Valylglutamic acid

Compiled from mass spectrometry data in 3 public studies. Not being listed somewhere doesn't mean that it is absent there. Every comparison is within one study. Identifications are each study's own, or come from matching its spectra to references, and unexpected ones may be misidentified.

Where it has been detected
* red blood cells (Homo sapiens) [1 study]
* fruit (Phoenix dactylifera) [1 study]

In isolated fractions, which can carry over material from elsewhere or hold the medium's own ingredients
* egg, polar extract (Apis mellifera) [1 study]